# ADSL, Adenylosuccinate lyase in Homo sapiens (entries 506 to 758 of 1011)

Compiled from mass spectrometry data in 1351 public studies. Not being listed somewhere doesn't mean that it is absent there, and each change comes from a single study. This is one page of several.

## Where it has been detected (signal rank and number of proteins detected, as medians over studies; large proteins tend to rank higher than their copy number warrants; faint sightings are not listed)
* brown adipocytes [rank 1200 of 3100 (1 study)]
* liver metastasis [rank 1900 of 7000 (1 study)]
* ARPE-19 cells [rank 1800 of 6600 (2 studies, 1700 to 2000)]
* skin mast cells [rank 1200 of 2900 (1 study)]
* MEG-01 cells [rank 1900 of 7300 (2 studies, 1100 to 2800)]
* MFM223 and MDA-MB-231 cells [rank 1900 of 6900 (1 study)]
* pancreas [rank 1500 of 4500 (5 studies, 1300 to 2700)]
* SUIT-2 cells [rank 1100 of 2300 (2 studies, 1000 to 1200)]
* prostate cancer cells [rank 2100 of 8400 (2 studies, 1300 to 2800)]
* B cells [rank 1500 of 4400 (2 studies, 1400 to 1700)]
* cerebral organoids [rank 1800 of 6100 (7 studies, 1000 to 2800)]
* naive B cells [rank 1300 of 3300 (2 studies, 1300 to 1400)]
* HPDE cells [rank 1200 of 2500 (1 study)]
* acute myeloid leukemia cells [rank 1500 of 4300 (1 study)]
* dermal microvascular endothelial cells [rank 1900 of 6700 (2 studies, 1300 to 2500)]
* SK-MEL-2 cells [rank 1900 of 6600 (1 study)]
* ovarian carcinoma [rank 1500 of 4400 (1 study)]
* BT-474 cells [rank 1800 of 5800 (4 studies, 1000 to 2700)]
* OPM-2 cells [rank 2100 of 8100 (1 study)]
* coronary artery endothelial cells [rank 1500 of 3900 (4 studies, 1100 to 1700)]
* skull bone marrow [rank 1500 of 4300 (1 study)]
* jejunal enteroids [rank 1900 of 6700 (1 study)]
* dermal fibroblasts [rank 1800 of 5700 (8 studies, middle half 1200 to 2100)]
* SCC61 cells [rank 1300 of 3300 (1 study)]
* bronchial epithelial cells [rank 1400 of 3700 (3 studies, 1200 to 2400)]
* skin tumor [rank 1900 of 6500 (1 study)]
* colon submucosa/wall [rank 1300 of 3000 (1 study)]
* AC16 cells (Homo sapiens with Severe acute respiratory syndrome coronavirus 2) [rank 1600 of 4400 (1 study)]
* neural stem cell spheroids [rank 1200 of 2600 (1 study)]
* TIG-3 cells [rank 1900 of 6700 (1 study)]
* skin-derived mast cells [rank 1500 of 4100 (1 study)]
* iPSC-derived cortical neurons [rank 1700 of 5500 (2 studies, 1600 to 1900)]
* BT-549 cells [rank 1800 of 5900 (4 studies, 970 to 2100)]
* adipose tissue mast cells [rank 1300 of 3000 (1 study)]
* pancreatic neuroendocrine neoplasm [rank 2000 of 7000 (1 study)]
* naive pluripotent stem cells [rank 1600 of 4300 (1 study)]
* colon organoids [rank 1400 of 3300 (3 studies, 1200 to 1800)]
* infected red blood cells (Plasmodium falciparum with Homo sapiens) [rank 1000 of 1900 (1 study)]
* AMO-1 cells [rank 1500 of 3900 (2 studies, 1300 to 1700)]
* colon cancer cells [rank 1900 of 6100 (1 study)]
* subcutaneous adipose tissue [rank 1300 of 3100 (4 studies, 1000 to 2700)]
* PL45 cells [rank 1200 of 2500 (1 study)]
* LS1034 cells [rank 2100 of 7900 (1 study)]
* iPSC-derived astrocytes [rank 2000 of 6800 (4 studies, 1400 to 4400)]
* cortical organoids [rank 1700 of 4900 (4 studies, 1000 to 2300)]
* meninges [rank 1300 of 2800 (2 studies, 1100 to 1500)]
* colorectal cancer organoids [rank 1900 of 6200 (3 studies, 1700 to 1900)]
* prostate tumor xenograft [rank 930 of 1500 (1 study)]
* bone marrow mesenchymal progenitor cells [rank 1400 of 3500 (1 study)]
* H1944 cells [rank 1200 of 2700 (1 study)]
* BJ-5ta cells [rank 1900 of 6400 (1 study)]
* iPSC-derived microglia [rank 2000 of 6500 (3 studies, 800 to 2000)]
* brain organoids (Homo sapiens with Oropouche virus) [rank 1800 of 5200 (1 study)]
* colorectal adenoma [rank 1800 of 5200 (2 studies, 1200 to 2300)]
* OKF6/TERT1 cells [rank 1600 of 4100 (1 study)]
* heart [rank 1300 of 2800 (5 studies, 1100 to 3000)]
* pericytes [rank 2000 of 6500 (1 study)]
* anus [rank 1200 of 2600 (1 study)]
* OE33 cells [rank 1600 of 4600 (2 studies, 1200 to 2100)]
* liver [rank 1700 of 4700 (20 studies, middle half 1500 to 1900)]
* low-grade serous ovarian cancer cells [rank 1400 of 3400 (1 study)]
* mature monocyte-derived dendritic cells (Homo sapiens with human herpesvirus 2) [rank 1500 of 3800 (1 study)]
* brain [rank 1900 of 5700 (2 studies, 1500 to 2200)]
* OMM2.3 cells [rank 1400 of 3300 (1 study)]
* SW1710 cells [rank 1200 of 2500 (1 study)]
* HepaRG cells [rank 1200 of 2200 (2 studies, 1000 to 1300)]
* tear fluid [rank 1400 of 3100 (4 studies, 1300 to 2000)]
* iPSC-derived retinal pigment epithelium [rank 2200 of 7600 (1 study)]
* RT-112 cells [rank 1300 of 2600 (1 study)]
* pelvis bone marrow [rank 1800 of 5500 (1 study)]
* right atrium [rank 1800 of 5200 (2 studies)]
* gingival crevicular fluid (Homo sapiens with microbial community) [rank 1200 of 2500 (1 study)]
* iPSC-derived midbrain dopaminergic neurons [rank 2100 of 6800 (2 studies, 1900 to 2200)]
* right atrial appendage [rank 1600 of 3900 (1 study)]
* H226 cells [rank 1400 of 3100 (1 study)]
* esophagus [rank 1900 of 5900 (2 studies, 1700 to 2200)]
* pleura [rank 1900 of 5500 (1 study)]
* bone marrow leukemic blasts [rank 1200 of 2200 (1 study)]
* Panc 10.05 cells [rank 1900 of 5500 (1 study)]
* myoblasts (Homo sapiens with Zika virus) [rank 1500 of 3300 (1 study)]
* SNU-387 cells [rank 2000 of 6300 (2 studies, 1500 to 2500)]
* hepatic progenitor cells [rank 1500 of 3400 (1 study)]
* HCC1937 cells [rank 1600 of 4100 (1 study)]
* KM12L4a cells [rank 1900 of 5600 (1 study)]
* thyroid gland [rank 1600 of 4100 (2 studies, 1200 to 2100)]
* ECRF24 cells [rank 1500 of 3300 (1 study)]
* MCF7 and T47D cells [rank 2200 of 7400 (1 study)]
* cardiac fibroblasts [rank 1500 of 3200 (2 studies, 1100 to 1900)]
* CD8+ T cell clones [rank 1400 of 2800 (1 study)]
* limbal epithelial stem cells [rank 1700 of 4100 (1 study)]
* mitral valve [rank 1400 of 3000 (1 study)]
* 22Rv1 cells [rank 1900 of 5100 (8 studies, middle half 1600 to 2100)]
* primary hepatocytes [rank 1800 of 4900 (3 studies, 860 to 1900)]
* granulosa cells [rank 1600 of 4000 (4 studies, 1000 to 1900)]
* infrarenal aorta [rank 1300 of 2300 (1 study)]
* monocyte-derived mature dendritic cells (Homo sapiens with Human alphaherpesvirus 2) [rank 1600 of 3900 (1 study)]
* monocyte-derived mature dendritic cells [rank 1600 of 3900 (1 study)]
* PANC-1 and stellate cell co-culture [rank 1200 of 2000 (1 study)]
* lung adenocarcinoma cells [rank 2200 of 7100 (2 studies, 2000 to 2500)]
* LP-1 cells [rank 2400 of 8100 (1 study)]
* PeTa cells [rank 1600 of 3700 (1 study)]
* metastatic pancreatic ductal adenocarcinoma tumor [rank 2200 of 7000 (1 study)]
* D283 Med cells [rank 2600 of 9600 (1 study)]
* BT40 cells [rank 1800 of 4600 (1 study)]
* exocrine pancreas parenchyma [rank 1300 of 2500 (1 study)]
* H460 cells [rank 1800 of 4800 (2 studies, 1400 to 2300)]
* head and neck squamous cell carcinoma tumor [rank 2600 of 9200 (1 study)]
* olfactory mucosa [rank 1500 of 3300 (1 study)]
* fibroblasts [rank 2000 of 5700 (6 studies, 1200 to 2400)]
* keratinocytes [rank 1700 of 4100 (6 studies, 1000 to 2300)]
* MCF-7 cells [rank 1800 of 4600 (28 studies, middle half 1400 to 2200)]
* pericytes (Homo sapiens with Human immunodeficiency virus 1 with Severe acute respiratory syndrome coronavirus 2) [rank 2200 of 6500 (1 study)]
* HMC3 cells [rank 2400 of 8100 (2 studies, 590 to 4300)]
* oral squamous cell carcinoma tissue [rank 1100 of 1700 (1 study)]
* HFF-1 cells (Homo sapiens with Human betaherpesvirus 5) [rank 1900 of 5100 (1 study)]
* OCI cells [rank 1500 of 2900 (1 study)]
* NCI-H660 cells [rank 2600 of 9500 (1 study)]
* fibroblastic foci [rank 1400 of 2700 (1 study)]
* colon [rank 1800 of 4400 (6 studies, 1500 to 2100)]
* pericytes (Homo sapiens with Severe acute respiratory syndrome coronavirus 2) [rank 2200 of 6500 (1 study)]
* tumor interstitial fluid [rank 1300 of 2200 (1 study)]
* hepatic stellate cells [rank 2200 of 6400 (1 study)]
* breast tumor [rank 1800 of 4400 (6 studies, 1400 to 2600)]
* kidney [rank 1700 of 3900 (5 studies, 1600 to 2500)]
* 1BR3-hTERT cells [rank 2400 of 7400 (1 study)]
* pancreatic stroma [rank 2000 of 5300 (1 study)]
* midbrain organoids [rank 1900 of 4400 (2 studies, 1200 to 2500)]
* differentiated neurons [rank 1600 of 3200 (1 study)]
* gastric cancer cell lines [rank 2400 of 7500 (1 study)]
* liver spheroids [rank 2200 of 5900 (1 study)]
* breast cell lines [rank 1400 of 2300 (1 study)]
* patient-derived tumoroids [rank 2300 of 6600 (1 study)]
* uterine fluid [rank 1400 of 2400 (1 study)]
* SK-BR-3 cells [rank 2100 of 5600 (3 studies, 1200 to 3900)]
* urinary bladder [rank 1900 of 4600 (1 study)]
* left atrial appendage [rank 1300 of 2200 (1 study)]
* monocyte-derived mature dendritic cells (Homo sapiens with Human alphaherpesvirus 1) [rank 1800 of 3900 (1 study)]
* trophectoderm stem cells [rank 1600 of 3000 (1 study)]
* melanoma tumor [rank 1500 of 2700 (1 study)]
* ascending colon [rank 1400 of 2300 (1 study)]
* Tig120 fibroblasts [rank 1700 of 3500 (1 study)]
* MKN cells [rank 1400 of 2200 (1 study)]
* sputum [rank 1500 of 2600 (1 study)]
* IMR-90 cells [rank 2500 of 7500 (1 study)]
* stem cell-derived islets [rank 2000 of 4700 (1 study)]
* DKFZ-BT66 cells [rank 2200 of 5700 (1 study)]
* cytotrophoblast progenitor cells [rank 1600 of 2900 (1 study)]
* A375R cells [rank 2200 of 5600 (1 study)]
* cartilage chondrocytes [rank 1600 of 3100 (1 study)]
* iPSC-derived endothelial cells [rank 2400 of 6700 (1 study)]
* iPSC-derived cardioids [rank 2000 of 4600 (1 study)]
* iPSC-derived dopaminergic neurons [rank 2800 of 8800 (1 study)]
* teratoma [rank 1700 of 3400 (1 study)]
* oral squamous cell carcinoma [rank 2000 of 4600 (1 study)]
* low-grade serous ovarian carcinoma cell lines [rank 2200 of 5500 (1 study)]
* skin [rank 1800 of 3700 (7 studies, 1300 to 2900)]
* T47D cells [rank 1900 of 4300 (8 studies, middle half 1700 to 2000)]
* KGN cells [rank 1900 of 4100 (3 studies, 1700 to 2100)]
* iris [rank 1600 of 2800 (1 study)]
* SK-N-SH cells (Homo sapiens with Severe acute respiratory syndrome coronavirus 2) [rank 2000 of 4600 (1 study)]
* thoracic aorta [rank 2500 of 6800 (1 study)]
* left ventricle [rank 2100 of 5000 (5 studies, 1200 to 2300)]
* pancreatic β-like cell spheroids [rank 1500 of 2400 (1 study)]
* iPSC-derived macrophages [rank 2000 of 4500 (4 studies, 1600 to 3500)]
* hepatocytes [rank 1800 of 3500 (7 studies, 1100 to 3100)]
* meibomian gland carcinoma cells [rank 1900 of 3800 (1 study)]
* frontal lobe [rank 1600 of 3000 (1 study)]
* colon mucosa [rank 1900 of 3700 (4 studies, 1500 to 2100)]
* adipocytes [rank 1900 of 3700 (2 studies, 1300 to 2500)]
* ABC-1 cells [rank 1800 of 3300 (1 study)]
* pheochromocytoma cells [rank 1800 of 3600 (1 study)]
* DKFZ-BT40 cells [rank 2300 of 5600 (1 study)]
* mature monocyte-derived dendritic cells [rank 1900 of 3800 (1 study)]
* bone marrow [rank 1900 of 3800 (2 studies, 850 to 3000)]
* Capan-2 cells [rank 1500 of 2400 (3 studies, 1400 to 2700)]
* substantia nigra [rank 2200 of 5000 (2 studies)]
* coronary artery smooth muscle cells [rank 2000 of 4000 (1 study)]
* high-grade glioma [rank 2100 of 4600 (1 study)]
* intestinal organoid monolayers (Homo sapiens with microbial community) [rank 2500 of 6300 (1 study)]
* K029A cells [rank 2600 of 6600 (1 study)]
* bone marrow plasma cells [rank 2200 of 4900 (2 studies, 2000 to 2500)]
* femoral artery [rank 1900 of 3600 (1 study)]
* ventricular zone [rank 1600 of 2600 (1 study)]
* HPAF-II cells [rank 1900 of 3400 (2 studies, 1300 to 2400)]
* skeletal muscle myotubes [rank 1900 of 3600 (1 study)]
* kidney organoids [rank 2000 of 3800 (2 studies)]
* jejunal mucosa [rank 2600 of 6400 (1 study)]
* hepatocyte-like cells [rank 1900 of 3300 (1 study)]
* nasal epithelium ALI culture (Homo sapiens with Severe acute respiratory syndrome coronavirus 2) [rank 2200 of 4300 (1 study)]
* nasal epithelium ALI culture [rank 2200 of 4300 (1 study)]
* adrenal medulla [rank 1700 of 2400 (1 study)]
* PEO1 cells [rank 2700 of 6300 (1 study)]
* colon goblet cells [rank 2800 of 6800 (1 study)]
* spleen [rank 1900 of 3200 (1 study)]
* brainstem organoids [rank 1900 of 3000 (1 study)]
* HCT-15 cells [rank 2600 of 5900 (2 studies, 1600 to 3600)]
* nasal mucosa [rank 2100 of 4000 (1 study)]
* NCI-H292 cells [rank 2600 of 6000 (1 study)]
* visceral adipose tissue [rank 1700 of 2500 (1 study)]
* prefrontal cortex [rank 2500 of 5100 (2 studies, 1100 to 3800)]
* myotubes [rank 1700 of 2500 (3 studies, 730 to 1800)]
* LGG275 astrocytoma cells [rank 2500 of 5300 (1 study)]
* interventricular septum [rank 2600 of 5400 (1 study)]
* ileum [rank 2100 of 3500 (1 study)]
* prostate [rank 1800 of 2500 (3 studies, 910 to 4000)]
* WI-38 cells [rank 1800 of 2500 (1 study)]
* CHLA-266 cells [rank 1900 of 2700 (1 study)]
* temporal artery [rank 2300 of 4200 (1 study)]
* cardiac microtissue [rank 2000 of 3300 (1 study)]
* SK-N-SH cells (Homo sapiens with Japanese encephalitis virus) [rank 2000 of 3200 (1 study)]
* BT-20 cells [rank 2800 of 6000 (2 studies, 1400 to 4100)]
* astrocytes (Homo sapiens with Severe acute respiratory syndrome coronavirus 2) [rank 2700 of 5600 (1 study)]
* aortic smooth muscle cells [rank 2600 of 5300 (1 study)]
* SK-N-SH cells [rank 2100 of 3300 (1 study)]
* Mast97 cells [rank 3400 of 8700 (1 study)]
* vertebra bone marrow [rank 2700 of 5400 (1 study)]
* hepatocyte spheroids [rank 2100 of 3200 (3 studies, 970 to 2200)]
* pancreatic ductal adenocarcinoma xenograft (Homo sapiens with Mus musculus) [rank 1900 of 2800 (1 study)]
* CA1 region of hippocampus [rank 2700 of 5300 (1 study)]
* perirhinal cortex [rank 2600 of 4900 (1 study)]
* RH36 cells [rank 2400 of 4300 (1 study)]
* occipital artery [rank 2400 of 4200 (1 study)]
* SK-N-SH cells (Homo sapiens with West Nile virus) [rank 2100 of 3200 (1 study)]
* astrocytes (Homo sapiens with Human immunodeficiency virus 1 with Severe acute respiratory syndrome coronavirus 2) [rank 2700 of 5600 (1 study)]
* paraganglioma [rank 2200 of 3500 (1 study)]
* kidney cortex [rank 2100 of 3100 (3 studies, 590 to 2200)]
* endometrium [rank 2400 of 4000 (1 study)]
* brainstem [rank 2400 of 4000 (1 study)]
* jejunal enterocytes [rank 3000 of 6200 (1 study)]
* intermediate monocytes [rank 2400 of 4100 (1 study)]
* sperm [rank 2700 of 5000 (3 studies, 2600 to 2800)]
* honeycomb cyst airway [rank 2300 of 3500 (1 study)]
* EBC-1 cells [rank 3300 of 7100 (1 study)]
* proximal tubular epithelial cells [rank 3200 of 6400 (1 study)]
* transplanted colon organoids [rank 2700 of 4700 (1 study)]
* hippocampus [rank 2900 of 5000 (2 studies, 2800 to 2900)]
* fibroblasts (Homo sapiens with Human betaherpesvirus 5) [rank 3300 of 6900 (1 study)]
* astrocytes [rank 2600 of 4000 (3 studies, 1100 to 2800)]
* CuFi-5 cells [rank 2500 of 3700 (1 study)]
* HSMM-C3 cells [rank 2700 of 4100 (1 study)]
* VL-17A cells [rank 3300 of 6100 (1 study)]
* temporal cortex [rank 3000 of 4800 (2 studies, 2800 to 3100)]
* hippocampal graft (Homo sapiens with Mus musculus) [rank 3800 of 7600 (1 study)]
* AGS cells [rank 3200 of 5300 (3 studies, 2800 to 3200)]
* MAST109 cells [rank 4100 of 8700 (1 study)]
* entorhinal cortex [rank 3000 of 4800 (1 study)]
* KCNR cells [rank 4100 of 8700 (1 study)]
* KM12 cells [rank 3300 of 5500 (2 studies, 2100 to 4400)]
* dentate gyrus [rank 3100 of 4900 (1 study)]
* induced hepatocytes [rank 3600 of 5900 (1 study)]
* valve interstitial cells [rank 4200 of 7600 (1 study)]
* white matter [rank 4000 of 6900 (1 study)]
* cerebral cortex [rank 3800 of 6200 (2 studies, 3200 to 4400)]